Title: Whole-cell proteome of human MDA-MB-231 breast cancer cells (1 to 269 of 6203)

MDA-MB-231 is a triple-negative, basal-type human breast cancer cell line widely used as a model of aggressive, metastatic disease. These wild-type cells were lysed whole in SDS buffer, digested with Lys-C and trypsin, and measured by label-free mass spectrometry. They serve as the wild-type reference for CRISPR knockouts of the ISG15 conjugation pathway.

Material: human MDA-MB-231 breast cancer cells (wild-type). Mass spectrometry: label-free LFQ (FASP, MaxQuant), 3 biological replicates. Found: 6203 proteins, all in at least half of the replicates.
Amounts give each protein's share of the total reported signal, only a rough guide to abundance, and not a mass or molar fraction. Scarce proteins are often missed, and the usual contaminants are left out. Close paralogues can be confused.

rank,symbol,accession,protein name,amount (%)
1,ACTG1,P63261,"Actin, cytoplasmic 2",2.1
2,VIM,P08670,Vimentin,2
3,EEF1A1/EEF1A1P5,P68104,Elongation factor 1-alpha 1,1.5
4,PLEC,Q15149,Plectin,1.4
5,MYH9,P35579,Myosin-9,1.3
6,TUBA1B,P68363,Tubulin alpha-1B chain,1.2
7,PKM,P14618,Pyruvate kinase PKM,1.2
8,H4C1,P62805,Histone H4,1.1
9,HSP90AB1,P08238,Heat shock protein HSP 90-beta,1
10,TUBB4B,P68371,Tubulin beta-4B chain,1
11,ANXA2/ANXA2P2,P07355,Annexin A2,0.98
12,ENO1,P06733,Alpha-enolase,0.89
13,HSPA8,P11142,Heat shock cognate 71 kDa protein,0.86
14,LDHA,P00338,L-lactate dehydrogenase A chain,0.79
15,NAMPT,P43490,Nicotinamide phosphoribosyltransferase,0.74
16,GAPDH,P04406,Glyceraldehyde-3-phosphate dehydrogenase,0.73
17,AKR1B1,P15121,Aldo-keto reductase family 1 member B1,0.72
18,PGK1,P00558,Phosphoglycerate kinase 1,0.64
19,EEF2,P13639,Elongation factor 2,0.57
20,HSPA5,P11021,Endoplasmic reticulum chaperone BiP,0.56
21,ACTN4,O43707,Alpha-actinin-4,0.54
22,HSP90B1,P14625,Endoplasmin,0.51
23,HSP90AA1,P07900,Heat shock protein HSP 90-alpha,0.49
24,H2BC14/H2BC15/H2BC9/…,Q99879,Histone H2B type 1-M,0.48
25,HSPD1,P10809,"60 kDa heat shock protein, mitochondrial",0.47
26,YWHAZ,P63104,14-3-3 protein zeta/delta,0.47
27,H3C1,P68431,Histone H3.1,0.46
28,LMNA,P02545,Prelamin-A/C,0.46
29,CFL1,P23528,Cofilin-1,0.43
30,DYNC1H1,Q14204,Cytoplasmic dynein 1 heavy chain 1,0.43
31,S100A6,P06703,Protein S100-A6,0.42
32,AHNAK,Q09666,Neuroblast differentiation-associated protein AHNAK,0.42
33,ANXA5,P08758,Annexin A5,0.41
34,RPS27A,P62979,Ubiquitin-ribosomal protein eS31 fusion protein,0.41
35,PPIA,P62937,Peptidyl-prolyl cis-trans isomerase A,0.41
36,H2AC20/H2AC18/H2AC14/…,Q16777,Histone H2A type 2-C,0.41
37,FLNA,P21333,Filamin-A,0.41
38,ALDOA,P04075,Fructose-bisphosphate aldolase A,0.41
39,TKT,P29401,Transketolase,0.4
40,HSPA9,P38646,"Stress-70 protein, mitochondrial",0.4
41,SLC25A6,P12236,ADP/ATP translocase 3,0.39
42,TPI1,P60174,Triosephosphate isomerase,0.38
43,YWHAE,P62258,14-3-3 protein epsilon,0.36
44,CLTC,Q00610,Clathrin heavy chain 1,0.36
45,H2AZ1/H2AZ2,P0C0S5,Histone H2A.Z,0.36
46,TUBB,P07437,Tubulin beta chain,0.34
47,P4HB,P07237,Protein disulfide-isomerase,0.33
48,TGM2,P21980,Protein-glutamine gamma-glutamyltransferase 2,0.32
49,CLIC1,O00299,Chloride intracellular channel protein 1,0.32
50,TLN1,Q9Y490,Talin-1,0.31
51,NPM1,P06748,Nucleophosmin,0.31
52,VCP,P55072,Transitional endoplasmic reticulum ATPase,0.31
53,FLNB,O75369,Filamin-B,0.3
54,ATP5F1B,P06576,"ATP synthase F(1) complex subunit beta, mitochondrial",0.3
55,EIF4A1,P60842,Eukaryotic initiation factor 4A-I,0.3
56,PRDX1,Q06830,Peroxiredoxin-1,0.29
57,FLNC,Q14315,Filamin-C,0.29
58,ANXA1,P04083,Annexin A1,0.29
59,HNRNPA2B1,P22626,Heterogeneous nuclear ribonucleoproteins A2/B1,0.28
60,ACTN1,P12814,Alpha-actinin-1,0.26
61,NME2,P22392,Nucleoside diphosphate kinase B,0.26
62,PRKDC,P78527,DNA-dependent protein kinase catalytic subunit,0.26
63,PFN1,P07737,Profilin-1,0.25
64,EEF1G,P26641,Elongation factor 1-gamma,0.25
65,TARS1,P26639,"Threonine--tRNA ligase 1, cytoplasmic",0.25
66,SND1,Q7KZF4,Staphylococcal nuclease domain-containing protein 1,0.24
67,S100A11,P31949,Protein S100-A11,0.24
68,CSE1L,P55060,Exportin-2,0.24
69,EZR,P15311,Ezrin,0.23
70,PGAM1,P18669,Phosphoglycerate mutase 1,0.23
71,KRT8,P05787,"Keratin, type II cytoskeletal 8",0.23
72,GANAB,Q14697,Neutral alpha-glucosidase AB,0.23
73,GDI2,P50395,Rab GDP dissociation inhibitor beta,0.23
74,HNRNPA1/HNRNPA1L2,P09651,Heterogeneous nuclear ribonucleoprotein A1,0.23
75,UBA1,P22314,Ubiquitin-like modifier-activating enzyme 1,0.23
76,CD44,P16070,CD44 antigen,0.23
77,CALR,P27797,Calreticulin,0.22
78,CALU,O43852,Calumenin,0.22
79,TAGLN2,P37802,Transgelin-2,0.22
80,FASN,P49327,Fatty acid synthase,0.22
81,IQGAP1,P46940,Ras GTPase-activating-like protein IQGAP1,0.22
82,WDR1,O75083,WD repeat-containing protein 1,0.21
83,HSPA1A,V9GZ37,Heat shock 70 kDa protein 1A/1B,0.21
84,MDH2,P40926,"Malate dehydrogenase, mitochondrial",0.21
85,EEF1D,P29692,Elongation factor 1-delta,0.2
86,NCL,P19338,Nucleolin,0.2
87,HNRNPH1,P31943,Heterogeneous nuclear ribonucleoprotein H,0.2
88,CANX,P27824,Calnexin,0.2
89,ATP5F1A,P25705,"ATP synthase F(1) complex subunit alpha, mitochondrial",0.2
90,PDIA3,P30101,Protein disulfide-isomerase A3,0.19
91,LDHB,P07195,L-lactate dehydrogenase B chain,0.19
92,HNRNPK,P61978,Heterogeneous nuclear ribonucleoprotein K,0.19
93,HNRNPM,P52272,Heterogeneous nuclear ribonucleoprotein M,0.18
94,HLA-A,P04439,"HLA class I histocompatibility antigen, A alpha chain",0.18
95,KRT18,P05783,"Keratin, type I cytoskeletal 18",0.18
96,SOD2,P04179,"Superoxide dismutase [Mn], mitochondrial",0.17
97,STIP1,P31948,Stress-induced-phosphoprotein 1,0.17
98,S100A4,P26447,Protein S100-A4,0.17
99,RPSA,P08865,Small ribosomal subunit protein uS2,0.17
100,ATP1A1,P05023,Sodium/potassium-transporting ATPase subunit alpha-1,0.17
101,RPL4,P36578,Large ribosomal subunit protein uL4,0.17
102,LGALS1,P09382,Galectin-1,0.16
103,G6PD,P11413,Glucose-6-phosphate 1-dehydrogenase,0.16
104,PABPC1,P11940,Polyadenylate-binding protein 1,0.16
105,CTSD,P07339,Cathepsin D,0.16
106,YWHAB,P31946,14-3-3 protein beta/alpha,0.16
107,CCT3,P49368,T-complex protein 1 subunit gamma,0.16
108,HNRNPU,Q00839,Heterogeneous nuclear ribonucleoprotein U,0.15
109,CALM2,E7EMB3,Calmodulin,0.15
110,H1-4,P10412,Histone H1.4,0.15
111,CAP1,Q01518,Adenylyl cyclase-associated protein 1,0.15
112,PRDX6,P30041,Peroxiredoxin-6,0.15
113,VCL,P18206,Vinculin,0.15
114,KRT7,P08729,"Keratin, type II cytoskeletal 7",0.15
115,NAP1L1,P55209,Nucleosome assembly protein 1-like 1,0.15
116,EIF5A/EIF5AL1,P63241,Eukaryotic translation initiation factor 5A-1,0.15
117,MYL6,P60660,Myosin light polypeptide 6,0.15
118,RPLP0,P05388,Large ribosomal subunit protein uL10,0.14
119,CCT8,P50990,T-complex protein 1 subunit theta,0.14
120,SPTAN1,Q13813,"Spectrin alpha chain, non-erythrocytic 1",0.14
121,HUWE1,Q7Z6Z7,E3 ubiquitin-protein ligase HUWE1,0.14
122,RPLP2,P05387,Large ribosomal subunit protein P2,0.14
123,EIF3A,Q14152,Eukaryotic translation initiation factor 3 subunit A,0.14
124,GPI,P06744,Glucose-6-phosphate isomerase,0.14
125,LRPPRC,P42704,"Leucine-rich PPR motif-containing protein, mitochondrial",0.14
126,TFRC,P02786,Transferrin receptor protein 1,0.14
127,GARS1,P41250,Glycine--tRNA ligase,0.14
128,DARS1,P14868,"Aspartate--tRNA ligase, cytoplasmic",0.13
129,TXN,P10599,Thioredoxin,0.13
130,RPS3A,P61247,Small ribosomal subunit protein eS1,0.13
131,CCT4,P50991,T-complex protein 1 subunit delta,0.13
132,IPO5,O00410,Importin-5,0.13
133,RPS7,P62081,Small ribosomal subunit protein eS7,0.13
134,RPS4X,P62701,"Small ribosomal subunit protein eS4, X isoform",0.13
135,PSMD2,Q13200,26S proteasome non-ATPase regulatory subunit 2,0.13
136,KPNB1,Q14974,Importin subunit beta-1,0.12
137,CAPN2,P17655,Calpain-2 catalytic subunit,0.12
138,CCT2,P78371,T-complex protein 1 subunit beta,0.12
139,TCP1,P17987,T-complex protein 1 subunit alpha,0.12
140,RPL7,P18124,Large ribosomal subunit protein uL30,0.12
141,RPS3,P23396,Small ribosomal subunit protein uS3,0.12
142,YWHAQ,P27348,14-3-3 protein theta,0.12
143,RPS9,P46781,Small ribosomal subunit protein uS4,0.12
144,HSPB1,P04792,Heat shock protein beta-1,0.12
145,EIF4G1,E9PGM1,Eukaryotic translation initiation factor 4 gamma 1,0.12
146,DDX39B,Q13838,Spliceosome RNA helicase DDX39B,0.12
147,MSN,P26038,Moesin,0.12
148,TXNRD1,Q16881,"Thioredoxin reductase 1, cytoplasmic",0.12
149,XRCC6,P12956,X-ray repair cross-complementing protein 6,0.12
150,PTBP1,P26599,Polypyrimidine tract-binding protein 1,0.11
151,IMPDH2,P12268,Inosine-5'-monophosphate dehydrogenase 2,0.11
152,VARS1,P26640,Valine--tRNA ligase,0.11
153,CKAP4,Q07065,Cytoskeleton-associated protein 4,0.11
154,ACTC1/ACTG2/ACTA2,P68032,"Actin, alpha cardiac muscle 1",0.11
155,RPS2,P15880,Small ribosomal subunit protein uS5,0.11
156,ANXA6,P08133,Annexin A6,0.11
157,HSPA4,P34932,Heat shock 70 kDa protein 4,0.11
158,DHX9,Q08211,ATP-dependent RNA helicase A,0.11
159,TPM3,P06753,Tropomyosin alpha-3 chain,0.11
160,CCT6A,P40227,T-complex protein 1 subunit zeta,0.11
161,GSTP1,P09211,Glutathione S-transferase P,0.11
162,VDAC1,P21796,Non-selective voltage-gated ion channel VDAC1,0.11
163,MTHFD1,P11586,"C-1-tetrahydrofolate synthase, cytoplasmic",0.11
164,RCN1,Q15293,Reticulocalbin-1,0.11
165,SPTBN1,Q01082,"Spectrin beta chain, non-erythrocytic 1",0.11
166,ITGA3,P26006,Integrin alpha-3,0.11
167,RPL18,Q07020,Large ribosomal subunit protein eL18,0.11
168,PSME1,Q06323,Proteasome activator complex subunit 1,0.11
169,RPS8,P62241,Small ribosomal subunit protein eS8,0.11
170,ASNS,P08243,Asparagine synthetase [glutamine-hydrolyzing],0.1
171,NT5E,P21589,5'-nucleotidase,0.1
172,MAP4,E7EVA0,Microtubule-associated protein,0.1
173,XRCC5,P13010,X-ray repair cross-complementing protein 5,0.1
174,OLA1,Q9NTK5,Obg-like ATPase 1,0.1
175,CCT5,P48643,T-complex protein 1 subunit epsilon,0.1
176,VDAC2,P45880,Non-selective voltage-gated ion channel VDAC2,0.1
177,RPN1,P04843,Dolichyl-diphosphooligosaccharide--protein glycosyltransferase subunit 1,0.1
178,RPL5,P46777,Large ribosomal subunit protein uL18,0.1
179,RPS5,P46782,Small ribosomal subunit protein uS7,0.1
180,AHCY,P23526,Adenosylhomocysteinase,0.099
181,MYL12B,O14950,Myosin regulatory light chain 12B,0.099
182,VAT1,Q99536,Synaptic vesicle membrane protein VAT-1 homolog,0.098
183,EPRS1,P07814,Bifunctional glutamate/proline--tRNA ligase,0.098
184,PHB1,P35232,Prohibitin 1,0.098
185,ACLY,P53396,ATP-citrate synthase,0.097
186,GSTO1,P78417,Glutathione S-transferase omega-1,0.096
187,RPL3,P39023,Large ribosomal subunit protein uL3,0.095
188,RPL7A,P62424,Large ribosomal subunit protein eL8,0.095
189,SOD1,P00441,Superoxide dismutase [Cu-Zn],0.095
190,EEF1B2,P24534,Elongation factor 1-beta,0.094
191,PDCD6IP,Q8WUM4,Programmed cell death 6-interacting protein,0.094
192,GOT2,P00505,"Aspartate aminotransferase, mitochondrial",0.093
193,YARS1,P54577,"Tyrosine--tRNA ligase, cytoplasmic",0.093
194,EIF6,P56537,Eukaryotic translation initiation factor 6,0.093
195,HYOU1,Q9Y4L1,Hypoxia up-regulated protein 1,0.093
196,G3BP1,Q13283,Ras GTPase-activating protein-binding protein 1,0.092
197,PGM1,P36871,Phosphoglucomutase-1,0.091
198,PRKCSH,P14314,Glucosidase 2 subunit beta,0.091
199,DPYSL2,Q16555,Dihydropyrimidinase-related protein 2,0.09
200,RAN,P62826,GTP-binding nuclear protein Ran,0.09
201,CCT7,Q99832,T-complex protein 1 subunit eta,0.09
202,PFKP,Q01813,"ATP-dependent 6-phosphofructokinase, platelet type",0.089
203,RTN4,Q9NQC3,Reticulon-4,0.089
204,RPL13,P26373,Large ribosomal subunit protein eL13,0.089
205,RPS11,P62280,Small ribosomal subunit protein uS17,0.089
206,PYGL,P06737,"Glycogen phosphorylase, liver form",0.088
207,ITGB1,P05556,Integrin beta-1,0.088
208,NPEPPS,P55786,Puromycin-sensitive aminopeptidase,0.088
209,SYNCRIP,O60506,Heterogeneous nuclear ribonucleoprotein Q,0.087
210,RACK1,P63244,Small ribosomal subunit protein RACK1,0.087
211,MYOF,Q9NZM1,Myoferlin,0.087
212,RPL6,Q02878,Large ribosomal subunit protein eL6,0.086
213,IMMT,Q16891,MICOS complex subunit MIC60,0.086
214,ANP32A,P39687,Acidic leucine-rich nuclear phosphoprotein 32 family member A,0.086
215,SET,Q01105,Protein SET,0.086
216,KTN1,Q86UP2,Kinectin,0.085
217,GCN1,Q92616,Stalled ribosome sensor GCN1,0.084
218,LASP1,Q14847,LIM and SH3 domain protein 1,0.083
219,MOB4,Q9Y3A3,MOB-like protein phocein,0.083
220,TPM4,P67936,Tropomyosin alpha-4 chain,0.083
221,HINT1,P49773,Adenosine 5'-monophosphoramidase HINT1,0.082
222,PEBP1,P30086,Phosphatidylethanolamine-binding protein 1,0.082
223,IARS1,P41252,"Isoleucine--tRNA ligase, cytoplasmic",0.082
224,PAICS,P22234,Bifunctional phosphoribosylaminoimidazole carboxylase/phosphoribosylaminoimidazole succinocarboxamide synthetase,0.081
225,PHB2,Q99623,Prohibitin-2,0.081
226,HNRNPD,Q14103,Heterogeneous nuclear ribonucleoprotein D0,0.08
227,COPB1,P53618,Coatomer subunit beta,0.08
228,SLC25A3,Q00325,Solute carrier family 25 member 3,0.08
229,LARS1,Q9P2J5,"Leucine--tRNA ligase, cytoplasmic",0.079
230,PPP2R1A,P30153,Serine/threonine-protein phosphatase 2A 65 kDa regulatory subunit A alpha isoform,0.079
231,TUFM,P49411,"Elongation factor Tu, mitochondrial",0.079
232,MATR3,P43243,Matrin-3,0.079
233,CAPNS1,P04632,Calpain small subunit 1,0.079
234,HK1,P19367,Hexokinase-1,0.079
235,KRT19,P08727,"Keratin, type I cytoskeletal 19",0.078
236,CBR1,P16152,Carbonyl reductase [NADPH] 1,0.078
237,HNRNPA3,P51991,Heterogeneous nuclear ribonucleoprotein A3,0.078
238,TXNDC5,Q8NBS9,Thioredoxin domain-containing protein 5,0.078
239,YWHAG,P61981,14-3-3 protein gamma,0.078
240,ARHGDIA,P52565,Rho GDP-dissociation inhibitor 1,0.078
241,B2M,P61769,Beta-2-microglobulin,0.077
242,RNH1,P13489,Ribonuclease inhibitor,0.077
243,PDIA4,P13667,Protein disulfide-isomerase A4,0.077
244,TPD52L2,O43399,Tumor protein D54,0.077
245,RPS18,P62269,Small ribosomal subunit protein uS13,0.075
246,RPL10A,P62906,Large ribosomal subunit protein uL1,0.075
247,RPL12,P30050,Large ribosomal subunit protein uL11,0.074
248,RAD23B,P54727,UV excision repair protein RAD23 homolog B,0.074
249,CPNE1,Q99829,Copine-1,0.074
250,GLUD1/GLUD2,P00367,"Glutamate dehydrogenase 1, mitochondrial",0.074
251,PSAT1,Q9Y617,Phosphoserine aminotransferase,0.074
252,HSPE1,P61604,"10 kDa heat shock protein, mitochondrial",0.073
253,MAP1B,P46821,Microtubule-associated protein 1B,0.073
254,HNRNPL,P14866,Heterogeneous nuclear ribonucleoprotein L,0.073
255,ILF3,Q12906,Interleukin enhancer-binding factor 3,0.073
256,PSMA1,P25786,Proteasome subunit alpha type-1,0.073
257,MIF,P14174,Macrophage migration inhibitory factor,0.073
258,LGALS3,P17931,Galectin-3,0.073
259,YBX1,P67809,Y-box-binding protein 1,0.072
260,SERBP1,Q8NC51,SERPINE1 mRNA-binding protein 1,0.072
261,COPA,P53621,Coatomer subunit alpha,0.071
262,TALDO1,P37837,Transaldolase,0.071
263,RPL8,P62917,Large ribosomal subunit protein uL2,0.071
264,RPS6,P62753,Small ribosomal subunit protein eS6,0.071
265,PPIB,P23284,Peptidyl-prolyl cis-trans isomerase B,0.071
266,EHD1,Q9H4M9,EH domain-containing protein 1,0.07
267,PCBP1,Q15365,Poly(rC)-binding protein 1,0.07
268,RAB1B,Q9H0U4,Ras-related protein Rab-1B,0.07
269,RARS1,P54136,"Arginine--tRNA ligase, cytoplasmic",0.07

Values are each protein's share of the total protein signal, not absolute amounts. Cytoskeletal proteins, translation factors, chaperones and glycolytic enzymes lead the list, as expected for a fast-growing cultured cell line. Vimentin ranks second, in keeping with the mesenchymal-like character of this basal breast cancer line. Transglutaminase 2 and AKR1B1 are also prominent.